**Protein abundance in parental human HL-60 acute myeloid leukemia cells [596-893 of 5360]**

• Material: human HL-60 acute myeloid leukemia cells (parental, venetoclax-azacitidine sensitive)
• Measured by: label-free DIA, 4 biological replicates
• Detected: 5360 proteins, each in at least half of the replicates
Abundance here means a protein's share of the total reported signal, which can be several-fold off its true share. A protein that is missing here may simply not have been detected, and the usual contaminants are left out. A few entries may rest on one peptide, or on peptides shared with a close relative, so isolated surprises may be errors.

• DAD1 Dolichyl-diphosphooligosaccharide--protein glycosyltransferase subunit DAD1  0.027%
• CEBPE CCAAT/enhancer-binding protein epsilon  0.027%
• ACTN4 Alpha-actinin-4  0.027%
• ADRM1 Proteasomal ubiquitin receptor ADRM1  0.027%
• IPO5 Importin-5  0.027%
• IK Protein Red  0.027%
• RACGAP1 Rac GTPase-activating protein 1  0.027%
• CCT2 T-complex protein 1 subunit beta  0.027%
• PSAT1 Phosphoserine aminotransferase  0.027%
• RAB14 Ras-related protein Rab-14  0.027%
• RPL15 Large ribosomal subunit protein eL15  0.026%
• GLO1 Lactoylglutathione lyase  0.026%
• COMT Catechol O-methyltransferase  0.026%
• BYSL Bystin  0.026%
• NUCB2 Nucleobindin-2  0.026%
• UBA2 SUMO-activating enzyme subunit 2  0.026%
• RRP1 Ribosomal RNA processing protein 1 homolog A  0.026%
• DCK Deoxycytidine kinase  0.026%
• CARS2 Probable cysteine--tRNA ligase, mitochondrial  0.026%
• WDR3 WD repeat-containing protein 3  0.026%
• DNAJC9 DnaJ homolog subfamily C member 9  0.026%
• RPA2 Replication protein A 32 kDa subunit  0.026%
• BCAS2 Pre-mRNA-splicing factor SPF27  0.026%
• RPS27A Ubiquitin-ribosomal protein eS31 fusion protein  0.025%
• MYCBP2 E3 ubiquitin-protein ligase MYCBP2  0.025%
• CLC Galectin-10  0.025%
• GTF2F1 General transcription factor IIF subunit 1  0.025%
• SUCLG1 Succinate--CoA ligase [ADP/GDP-forming] subunit alpha, mitochondrial  0.025%
• SUCLA2 Succinate--CoA ligase [ADP-forming] subunit beta, mitochondrial  0.025%
• NCLN BOS complex subunit NCLN  0.025%
• RRM2 Ribonucleoside-diphosphate reductase subunit M2  0.025%
• CNPY2 Protein canopy homolog 2  0.025%
• RHOG Rho-related GTP-binding protein RhoG  0.025%
• TRIM25 E3 ubiquitin/ISG15 ligase TRIM25  0.025%
• AFG3L2 Mitochondrial inner membrane m-AAA protease component AFG3L2  0.025%
• MYDGF Myeloid-derived growth factor  0.025%
• HSD17B10 3-hydroxyacyl-CoA dehydrogenase type-2  0.025%
• LRRC40 Leucine-rich repeat-containing protein 40  0.025%
• GPI Glucose-6-phosphate isomerase  0.024%
• GTF2B Transcription initiation factor IIB  0.024%
• HNRNPH2 Heterogeneous nuclear ribonucleoprotein H2  0.024%
• SUGT1 Protein SGT1 homolog  0.024%
• RPL11 Large ribosomal subunit protein uL5  0.024%
• GFPT1 Glutamine--fructose-6-phosphate aminotransferase [isomerizing] 1  0.024%
• NIT2 Omega-amidase NIT2  0.024%
• ZYX Zyxin  0.024%
• PRDX4 Peroxiredoxin-4  0.024%
• RPRD1B Regulation of nuclear pre-mRNA domain-containing protein 1B  0.024%
• M6PR Cation-dependent mannose-6-phosphate receptor  0.024%
• RNASE2 Non-secretory ribonuclease  0.024%
• BOLA2 BolA-like protein 2  0.024%
• AP2A1 AP-2 complex subunit alpha-1  0.024%
• DENR Density-regulated protein  0.023%
• TIMM9 Mitochondrial import inner membrane translocase subunit Tim9  0.023%
• TOMM22 Mitochondrial import receptor subunit TOM22 homolog  0.023%
• ATP5ME ATP synthase F(0) complex subunit e, mitochondrial  0.023%
• TUBA4A Tubulin alpha-4A chain  0.023%
• PPID Peptidyl-prolyl cis-trans isomerase D  0.023%
• IDH1 Isocitrate dehydrogenase [NADP] cytoplasmic  0.023%
• RNASEH2C Ribonuclease H2 subunit C  0.023%
• CDC73 Parafibromin  0.023%
• SH3BGRL3 SH3 domain-binding glutamic acid-rich-like protein 3  0.023%
• SNW1 SNW domain-containing protein 1  0.023%
• CCAR1 Cell division cycle and apoptosis regulator protein 1  0.023%
• PHKA2 Phosphorylase b kinase regulatory subunit alpha, liver isoform  0.023%
• GTPBP1 GTP-binding protein 1  0.023%
• PHF5A PHD finger-like domain-containing protein 5A  0.023%
• ELP1 Elongator complex protein 1  0.023%
• COX6C Cytochrome c oxidase subunit 6C  0.023%
• LCP2 Lymphocyte cytosolic protein 2  0.023%
• SRP9 Signal recognition particle 9 kDa protein  0.023%
• ARPC5L Actin-related protein 2/3 complex subunit 5-like protein  0.023%
• CTPS1 CTP synthase 1  0.023%
• LYAR Cell growth-regulating nucleolar protein  0.023%
• DHCR24 Delta(24)-sterol reductase  0.023%
• THOC2 THO complex subunit 2  0.023%
• GTF2F2 General transcription factor IIF subunit 2  0.023%
• PPIL1 Peptidyl-prolyl cis-trans isomerase-like 1  0.023%
• TRIM28 Transcription intermediary factor 1-beta  0.023%
• FTSJ3 pre-rRNA 2'-O-ribose RNA methyltransferase FTSJ3  0.023%
• BCAP31 B-cell receptor-associated protein 31  0.023%
• RPL13A Large ribosomal subunit protein uL13  0.022%
• DDX54 ATP-dependent RNA helicase DDX54  0.022%
• RPS3 Small ribosomal subunit protein uS3  0.022%
• CPSF3 Cleavage and polyadenylation specificity factor subunit 3  0.022%
• MRPL17 Large ribosomal subunit protein bL17m  0.022%
• ILKAP Integrin-linked kinase-associated serine/threonine phosphatase 2C  0.022%
• EIF4B Eukaryotic translation initiation factor 4B  0.022%
• PDS5A Sister chromatid cohesion protein PDS5 homolog A  0.022%
• CHCHD3 MICOS complex subunit MIC19  0.022%
• PSMD8 26S proteasome non-ATPase regulatory subunit 8  0.022%
• EIF2B5 Translation initiation factor eIF2B subunit epsilon  0.022%
• PUS1 Pseudouridylate synthase 1 homolog  0.022%
• DDT D-dopachrome decarboxylase  0.022%
• STXBP2 Syntaxin-binding protein 2  0.022%
• EFHD2 EF-hand domain-containing protein D2  0.022%
• ADSL Adenylosuccinate lyase  0.022%
• TRIP13 Pachytene checkpoint protein 2 homolog  0.022%
• ATP5PF ATP synthase peripheral stalk subunit F6, mitochondrial  0.022%
• PREP Prolyl endopeptidase  0.022%
• COPS2 COP9 signalosome complex subunit 2  0.022%
• DDX56 Probable ATP-dependent RNA helicase DDX56  0.022%
• ADNP Activity-dependent neuroprotector homeobox protein  0.022%
• GRWD1 Glutamate-rich WD repeat-containing protein 1  0.022%
• FAM136A Protein FAM136A  0.022%
• DNAJC3 DnaJ homolog subfamily C member 3  0.021%
• RARS1 Arginine--tRNA ligase, cytoplasmic  0.021%
• PSMD7 26S proteasome non-ATPase regulatory subunit 7  0.021%
• CHAMP1 Chromosome alignment-maintaining phosphoprotein 1  0.021%
• EMG1 Ribosomal RNA small subunit methyltransferase NEP1  0.021%
• TARDBP TAR DNA-binding protein 43  0.021%
• ATP5PB ATP synthase peripheral stalk subunit b, mitochondrial  0.021%
• DDAH1 N(G),N(G)-dimethylarginine dimethylaminohydrolase 1  0.021%
• DDX41 Probable ATP-dependent RNA helicase DDX41  0.021%
• SRSF10 Serine/arginine-rich splicing factor 10  0.021%
• MAGEB2 Melanoma-associated antigen B2  0.021%
• CCT6A T-complex protein 1 subunit zeta  0.021%
• LSM4 U6 snRNA-associated Sm-like protein LSm4  0.021%
• DDX21 Nucleolar RNA helicase 2  0.021%
• PYGB Glycogen phosphorylase, brain form  0.021%
• TMOD3 Tropomodulin-3  0.021%
• ELOB Elongin-B  0.021%
• GET3 ATPase GET3  0.021%
• CAPN1 Calpain-1 catalytic subunit  0.021%
• NUFIP2 FMR1-interacting protein NUFIP2  0.021%
• MFAP1 Microfibrillar-associated protein 1  0.021%
• TRMT10C tRNA methyltransferase 10 homolog C  0.021%
• HMGN2 Non-histone chromosomal protein HMG-17  0.02%
• NDUFV2 NADH dehydrogenase [ubiquinone] flavoprotein 2, mitochondrial  0.02%
• CPSF2 Cleavage and polyadenylation specificity factor subunit 2  0.02%
• CPSF1 Cleavage and polyadenylation specificity factor subunit 1  0.02%
• EXOSC6 Exosome complex component MTR3  0.02%
• PDE12 2',5'-phosphodiesterase 12  0.02%
• ECPAS Proteasome adapter and scaffold protein ECM29  0.02%
• PWP2 Periodic tryptophan protein 2 homolog  0.02%
• RPS29 Small ribosomal subunit protein uS14  0.02%
• OSGEP tRNA N6-adenosine threonylcarbamoyltransferase  0.02%
• RBM3 RNA-binding protein 3  0.02%
• SH3BGRL Adapter SH3BGRL  0.02%
• NUDT5 ADP-sugar pyrophosphatase  0.02%
• CHERP Calcium homeostasis endoplasmic reticulum protein  0.02%
• POLR2E DNA-directed RNA polymerases I, II, and III subunit RPABC1  0.02%
• RNMT mRNA cap guanine-N(7) methyltransferase  0.02%
• GNL2 Nucleolar GTP-binding protein 2  0.02%
• SAMM50 Sorting and assembly machinery component 50 homolog  0.02%
• UTP20 Small subunit processome component 20 homolog  0.02%
• IGF2BP3 Insulin-like growth factor 2 mRNA-binding protein 3  0.02%
• CLPX ATP-dependent clpX-like chaperone, mitochondrial  0.02%
• IGF2R Cation-independent mannose-6-phosphate receptor  0.02%
• NAE1 NEDD8-activating enzyme E1 regulatory subunit  0.02%
• TWF2 Twinfilin-2  0.02%
• ABCB10 ATP-binding cassette sub-family B member 10, mitochondrial  0.02%
• TXNDC17 Thioredoxin domain-containing protein 17  0.02%
• DYNC1LI1 Cytoplasmic dynein 1 light intermediate chain 1  0.019%
• EXOSC1 Exosome complex component CSL4  0.019%
• CBR1 Carbonyl reductase [NADPH] 1  0.019%
• ACSL3 Fatty acid CoA ligase Acsl3  0.019%
• TMED9 Transmembrane emp24 domain-containing protein 9  0.019%
• GNL3L Guanine nucleotide-binding protein-like 3-like protein  0.019%
• VPS29 Vacuolar protein sorting-associated protein 29  0.019%
• SURF4 Surfeit locus protein 4  0.019%
• PLOD3 Multifunctional procollagen lysine hydroxylase and glycosyltransferase LH3  0.019%
• VMA21 Vacuolar ATPase assembly integral membrane protein VMA21  0.019%
• UROD Uroporphyrinogen decarboxylase  0.019%
• SEC16A Protein transport protein Sec16A  0.019%
• CSTF2 Cleavage stimulation factor subunit 2  0.019%
• AGO2 Protein argonaute-2  0.019%
• TMED10 Transmembrane emp24 domain-containing protein 10  0.019%
• PUS7 Pseudouridylate synthase 7 homolog  0.019%
• BRIX1 Ribosome biogenesis protein BRX1 homolog  0.019%
• PPP6R1 Serine/threonine-protein phosphatase 6 regulatory subunit 1  0.019%
• TSR1 Pre-rRNA-processing protein TSR1 homolog  0.019%
• PACSIN2 Protein kinase C and casein kinase substrate in neurons protein 2  0.019%
• SIN3A Paired amphipathic helix protein Sin3a  0.019%
• PRPF38A Pre-mRNA-splicing factor 38A  0.018%
• COX7A2 Cytochrome c oxidase subunit 7A2, mitochondrial  0.018%
• CSTF1 Cleavage stimulation factor subunit 1  0.018%
• SRRM1 Serine/arginine repetitive matrix protein 1  0.018%
• TES Testin  0.018%
• H1-10 Histone H1.10  0.018%
• CWC15 Spliceosome-associated protein CWC15 homolog  0.018%
• SUPT6H Transcription elongation factor SPT6  0.018%
• SLC25A6 ADP/ATP translocase 3  0.018%
• COPS8 COP9 signalosome complex subunit 8  0.018%
• GTSF1 Gametocyte-specific factor 1  0.018%
• SNRPB2 U2 small nuclear ribonucleoprotein B''  0.018%
• CTR9 RNA polymerase-associated protein CTR9 homolog  0.018%
• METAP1 Methionine aminopeptidase 1  0.018%
• TRMT1 tRNA (guanine(26)-N(2))-dimethyltransferase  0.018%
• IARS2 Isoleucine--tRNA ligase, mitochondrial  0.018%
• NDUFV1 NADH dehydrogenase [ubiquinone] flavoprotein 1, mitochondrial  0.018%
• PSMF1 Proteasome inhibitor PI31 subunit  0.018%
• UTP18 U3 small nucleolar RNA-associated protein 18 homolog  0.018%
• ALDH1B1 Aldehyde dehydrogenase X, mitochondrial  0.018%
• RAD23B UV excision repair protein RAD23 homolog B  0.018%
• MANF Mesencephalic astrocyte-derived neurotrophic factor  0.018%
• ECI1 Enoyl-CoA delta isomerase 1, mitochondrial  0.018%
• PSMC2 26S proteasome regulatory subunit 7  0.018%
• C1QBP Complement component 1 Q subcomponent-binding protein, mitochondrial  0.018%
• HDAC1 Histone deacetylase 1  0.018%
• OXCT1 Succinyl-CoA:3-ketoacid coenzyme A transferase 1, mitochondrial  0.017%
• NIFK MKI67 FHA domain-interacting nucleolar phosphoprotein  0.017%
• DDX39A ATP-dependent RNA helicase DDX39A  0.017%
• PDXP Chronophin  0.017%
• HDGF Hepatoma-derived growth factor  0.017%
• PSMD3 26S proteasome non-ATPase regulatory subunit 3  0.017%
• RPS27 Small ribosomal subunit protein eS27  0.017%
• DNTTIP2 Deoxynucleotidyltransferase terminal-interacting protein 2  0.017%
• CIAPIN1 Anamorsin  0.017%
• RANBP3 Ran-binding protein 3  0.017%
• ECHS1 Enoyl-CoA hydratase, mitochondrial  0.017%
• HSP90AB4P Putative heat shock protein HSP 90-beta 4  0.017%
• SEC63 Translocation protein SEC63 homolog  0.017%
• TIMM8B Mitochondrial import inner membrane translocase subunit Tim8 B  0.017%
• MRPL13 Large ribosomal subunit protein uL13m  0.017%
• U2SURP U2 snRNP-associated SURP motif-containing protein  0.017%
• THOP1 Thimet oligopeptidase  0.017%
• DHX37 Probable ATP-dependent RNA helicase DHX37  0.017%
• ATP5F1D ATP synthase F(1) complex subunit delta, mitochondrial  0.017%
• SPTBN1 Spectrin beta chain, non-erythrocytic 1  0.017%
• SRSF4 Serine/arginine-rich splicing factor 4  0.017%
• SDHB Succinate dehydrogenase [ubiquinone] iron-sulfur subunit, mitochondrial  0.017%
• LUC7L3 Luc7-like protein 3  0.017%
• MYCBP c-Myc-binding protein  0.017%
• HBS1L HBS1-like protein  0.017%
• NUP160 Nuclear pore complex protein Nup160  0.017%
• COPS6 COP9 signalosome complex subunit 6  0.017%
• ZRANB2 Zinc finger Ran-binding domain-containing protein 2  0.017%
• NHP2 H/ACA ribonucleoprotein complex subunit 2  0.017%
• RRS1 Ribosome biogenesis regulatory protein homolog  0.016%
• SAMD9 Sterile alpha motif domain-containing protein 9  0.016%
• CELF2 CUGBP Elav-like family member 2  0.016%
• WDR5 WD repeat-containing protein 5  0.016%
• AHSA1 Activator of 90 kDa heat shock protein ATPase homolog 1  0.016%
• LAMP1 Lysosome-associated membrane glycoprotein 1  0.016%
• SF3B6 Splicing factor 3B subunit 6  0.016%
• MIX23 Protein MIX23  0.016%
• GRPEL1 GrpE protein homolog 1, mitochondrial  0.016%
• NOB1 RNA-binding protein NOB1  0.016%
• WDR82 WD repeat-containing protein 82  0.016%
• POLA1 DNA polymerase alpha catalytic subunit  0.016%
• TNPO1 Transportin-1  0.016%
• RAB3GAP2 Rab3 GTPase-activating protein non-catalytic subunit  0.016%
• LANCL1 Glutathione S-transferase LANCL1  0.016%
• RB1 Retinoblastoma-associated protein  0.016%
• NDUFA4 Cytochrome c oxidase subunit NDUFA4  0.016%
• MRPL15 Large ribosomal subunit protein uL15m  0.016%
• IDE Insulin-degrading enzyme  0.016%
• APPL1 DCC-interacting protein 13-alpha  0.016%
• ROCK1 Rho-associated protein kinase 1  0.016%
• PDCD4 Programmed cell death protein 4  0.016%
• NDUFA9 NADH dehydrogenase [ubiquinone] 1 alpha subcomplex subunit 9, mitochondrial  0.016%
• PLEC Plectin  0.016%
• RAB10 Ras-related protein Rab-10  0.016%
• NDUFB9 NADH dehydrogenase [ubiquinone] 1 beta subcomplex subunit 9  0.016%
• ACSL4 Long-chain-fatty-acid--CoA ligase 4  0.016%
• CRNKL1 Crooked neck-like protein 1  0.016%
• UBE2O (E3-independent) E2 ubiquitin-conjugating enzyme  0.016%
• DDX17 Probable ATP-dependent RNA helicase DDX17  0.016%
• MGST2 Microsomal glutathione S-transferase 2  0.016%
• EHD1 EH domain-containing protein 1  0.016%
• HSPA13 Heat shock 70 kDa protein 13  0.016%
• NDUFB4 NADH dehydrogenase [ubiquinone] 1 beta subcomplex subunit 4  0.016%
• PAFAH1B2 Platelet-activating factor acetylhydrolase IB subunit alpha2  0.016%
• SKIC8 Superkiller complex protein 8  0.016%
• ACAD9 Complex I assembly factor ACAD9, mitochondrial  0.016%
• CCDC86 Coiled-coil domain-containing protein 86  0.016%
• ZFR Zinc finger RNA-binding protein  0.016%
• POMP Proteasome maturation protein  0.016%
• POLE3 DNA polymerase epsilon subunit 3  0.016%
• NAA25 N-alpha-acetyltransferase 25, NatB auxiliary subunit  0.016%
• SPOUT1 28S rRNA (uridine-N(3))-methyltransferase  0.016%
• GMFG Glia maturation factor gamma  0.016%
• CUTA Protein CutA  0.016%
• PPAN Suppressor of SWI4 1 homolog  0.016%
• LUC7L2 Putative RNA-binding protein Luc7-like 2  0.016%
• TRNT1 CCA tRNA nucleotidyltransferase 1, mitochondrial  0.016%
• SHMT2 Serine hydroxymethyltransferase, mitochondrial  0.015%
• CYB5R3 NADH-cytochrome b5 reductase 3  0.015%
• DNAJB11 DnaJ homolog subfamily B member 11  0.015%
• LARS1 Leucine--tRNA ligase, cytoplasmic  0.015%
• BRMS1 Breast cancer metastasis-suppressor 1  0.015%
• LYPLA1 Acyl-protein thioesterase 1  0.015%
• FRG1 Protein FRG1  0.015%
• MTCH2 Mitochondrial carrier homolog 2  0.015%
• WDR18 WD repeat-containing protein 18  0.015%
• IPO9 Importin-9  0.015%
• NUP93 Nuclear pore complex protein Nup93  0.015%
• RABGGTA Geranylgeranyl transferase type-2 subunit alpha  0.015%
• GALK1 Galactokinase  0.015%
• PIN1 Peptidyl-prolyl cis-trans isomerase NIMA-interacting 1  0.015%
• ITGB2 Integrin beta-2  0.015%
• PNMA5 Paraneoplastic antigen-like protein 5  0.015%
• LETM1 Mitochondrial proton/calcium exchanger protein  0.015%
• CPOX Oxygen-dependent coproporphyrinogen-III oxidase, mitochondrial  0.015%
• CAPZB F-actin-capping protein subunit beta  0.015%
• SPART Spartin  0.015%
• NANS N-acetylneuraminate-9-phosphate synthase  0.015%